**Interferon gamma response of cultured human lung endothelial cells**

Primary endothelial cells from human lung, each line from a different donor, were cultured and either left untreated or stimulated with interferon gamma (IFNγ). IFNγ is the sole type II interferon, released by activated T cells and NK cells. It acts through the JAK–STAT1 pathway to switch on antiviral, antimicrobial and antigen-presentation genes, and can make endothelium behave like an antigen-presenting surface. Whole-cell proteomes were compared between stimulated and unstimulated cells.

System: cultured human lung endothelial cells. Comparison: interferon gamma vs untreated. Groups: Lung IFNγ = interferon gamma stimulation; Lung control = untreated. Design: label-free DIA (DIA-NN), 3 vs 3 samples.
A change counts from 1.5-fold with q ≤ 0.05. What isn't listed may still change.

Of 8435 proteins tested, 78 were higher and 1 lower in “Lung IFNγ” than in “Lung control”.

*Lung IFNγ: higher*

| symbol | name | fold change | same direction in |
| --- | --- | --- | --- |
| IDO1 | Indoleamine 2,3-dioxygenase 1 | 710× | 3/3 |
| CXCL9 | C-X-C motif chemokine 9 | 150× | 3/3 |
| GBP4 | Guanylate-binding protein 4 | 54× | 3/3 |
| GBP1 | Guanylate-binding protein 1 | 39× | 3/3 |
| TNFSF10 | Tumor necrosis factor ligand superfamily member 10 | 28× | 3/3 |
| IFIT3 | Interferon-induced protein with tetratricopeptide repeats 3 | 20× | 3/3 |
| CTSS | Cathepsin S | 16× | 3/3 |
| CMPK2 | UMP-CMP kinase 2, mitochondrial | 13× | 3/3 |
| MX1 | Interferon-induced GTP-binding protein Mx1 | 13× | 3/3 |
| APOL3 | Apolipoprotein L3 | 12× | 3/3 |
| WARS1 | Tryptophan--tRNA ligase, cytoplasmic | 12× | 3/3 |
| GBP2 | Guanylate-binding protein 2 | 10× | 3/3 |
| IFIH1 | Interferon-induced helicase C domain-containing protein 1 | 9.7× | 3/3 |
| BTN3A2 | Butyrophilin subfamily 3 member A2 | 9.3× | 3/3 |
| TAP1 | Antigen peptide transporter 1 | 8.2× | 3/3 |
| PSMB10 | Proteasome subunit beta type-10 | 7.9× | 3/3 |
| STAT1 | Signal transducer and activator of transcription 1-alpha/beta | 7.8× | 3/3 |
| CAMK1D | Calcium/calmodulin-dependent protein kinase type 1D | 7.2× | 3/3 |
| SP110 | Sp110 nuclear body protein | 6.9× | 3/3 |
| CD274 | Programmed cell death 1 ligand 1 | 6.8× | 3/3 |
| ISG20 | Interferon-stimulated gene 20 kDa protein | 6.6× | 3/3 |
| IFI35 | Interferon-induced 35 kDa protein | 6.2× | 3/3 |
| SAMD9L | Sterile alpha motif domain-containing protein 9-like | 6.1× | 3/3 |
| TAP2 | Antigen peptide transporter 2 | 6.1× | 3/3 |
| HLA-B | HLA class I histocompatibility antigen, B alpha chain | 6.1× | 3/3 |
| APOL2 | Apolipoprotein L2 | 5.9× | 3/3 |
| CFH | Complement factor H | 5.7× | 3/3 |
| HLA-C | HLA class I histocompatibility antigen, C alpha chain | 5.6× | 3/3 |
| PARP14 | Protein mono-ADP-ribosyltransferase PARP14 | 5.2× | 3/3 |
| STAT2 | Signal transducer and activator of transcription 2 | 5.2× | 3/3 |
| UBE2L6 | Ubiquitin/ISG15-conjugating enzyme E2 L6 | 5× | 3/3 |
| PDCD1LG2 | Programmed cell death 1 ligand 2 | 4.9× | 3/3 |
| DDX60 | Probable ATP-dependent RNA helicase DDX60 | 4.8× | 3/3 |
| DTX3L | E3 ubiquitin-protein ligase DTX3L | 4.8× | 3/3 |
| LAP3 | Cytosol aminopeptidase | 4.7× | 3/3 |
| PARP9 | Protein mono-ADP-ribosyltransferase PARP9 | 4.5× | 3/3 |
| TAPBP | Tapasin | 4.5× | 3/3 |
| B2M | Beta-2-microglobulin | 4.3× | 3/3 |
| TRAFD1 | TRAF-type zinc finger domain-containing protein 1 | 4.1× | 3/3 |
| JAK2 | Tyrosine-protein kinase JAK2 | 4.1× | 3/3 |
| HELZ2 | 3'-5' exoribonuclease HELZ2 | 4× | 3/3 |
| IRF9 | Interferon regulatory factor 9 | 4× | 3/3 |
| TNFAIP2 | Tumor necrosis factor alpha-induced protein 2 | 3.9× | 3/3 |
| SP140L | Nuclear body protein SP140-like protein | 3.9× | 3/3 |
| APOL1 | Apolipoprotein L1 | 3.8× | 3/3 |
| SAMHD1 | Deoxynucleoside triphosphate triphosphohydrolase SAMHD1 | 3.7× | 3/3 |
| NUB1 | NEDD8 ultimate buster 1 | 3.7× | 3/3 |
| RIPK2 | Receptor-interacting serine/threonine-protein kinase 2 | 3.5× | 3/3 |
| VPS9D1 | VPS9 domain-containing protein 1 | 3.1× | 3/3 |
| CTSO | Cathepsin O | 3.1× | 3/3 |
| HLA-E | HLA class I histocompatibility antigen, alpha chain E | 3× | 3/3 |
| LRCH2 | Leucine-rich repeat and calponin homology domain-containing protein 2 | 2.9× | 3/3 |
| MAN1A1 | Mannosyl-oligosaccharide 1,2-alpha-mannosidase IA | 2.6× | 3/3 |
| SLC6A6 | Sodium- and chloride-dependent taurine transporter | 2.6× | 3/3 |
| VRK2 | Serine/threonine-protein kinase VRK2 | 2.4× | 3/3 |
| GIMAP7 | GTPase IMAP family member 7 | 2.2× | 3/3 |
| GOLM1 | Golgi membrane protein 1 | 2.2× | 3/3 |
| RBCK1 | RanBP-type and C3HC4-type zinc finger-containing protein 1 | 2.1× | 3/3 |
| PLSCR4 | Phospholipid scramblase 4 | 2× | 3/3 |
| NNMT | Nicotinamide N-methyltransferase | 2× | 3/3 |
| PSME2 | Proteasome activator complex subunit 2 | 2× | 3/3 |
| SYNE2 | Nesprin-2 | 1.9× | 3/3 |
| XRN1 | 5'-3' exoribonuclease 1 | 1.8× | 3/3 |

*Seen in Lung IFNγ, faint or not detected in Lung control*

| symbol | name | replicates detected |
| --- | --- | --- |
| GBP5 | Guanylate-binding protein 5 | 3/3 |
| CD74 | HLA class II histocompatibility antigen gamma chain | 3/3 |
| HLA-DRA | HLA class II histocompatibility antigen, DR alpha chain | 3/3 |
| HLA-DRB1 | HLA class II histocompatibility antigen, DRB1 beta chain | 3/3 |
| SECTM1 | Secreted and transmembrane protein 1 | 3/3 |
| HLA-DPA1 | HLA class II histocompatibility antigen, DP alpha 1 chain | 3/3 |
| UBD | Ubiquitin D | 3/3 |
| SLC15A3 | Solute carrier family 15 member 3 | 3/3 |
| EPSTI1 | Epithelial-stromal interaction protein 1 | 3/3 |
| HLA-DOA | HLA class II histocompatibility antigen, DO alpha chain | 3/3 |
| IL31RA | Interleukin-31 receptor subunit alpha | 3/3 |
| CIITA | MHC class II transactivator | 3/3 |
| CX3CL1 | Fractalkine | 3/3 |
| P2RX7 | P2X purinoceptor 7 | 3/3 |
| GCH1 | GTP cyclohydrolase 1 | 3/3 |

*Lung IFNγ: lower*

| gene | name | fold change | same direction in |
| --- | --- | --- | --- |
| GASK1B | Golgi-associated kinase 1B | 2.7× | 3/3 |

Interferon-stimulated proteins dominate the list: the tryptophan-degrading enzyme IDO1, the chemokine CXCL9, guanylate-binding proteins and STAT1 itself. The MHC class I loading machinery (TAP1, TAP2, PSMB10, HLA-B, HLA-C) also rises. Class II antigen presentation (CIITA, CD74, HLA-DR, HLA-DP and HLA-DO chains) was detected only after stimulation, as expected from CIITA induction by IFNγ in endothelium.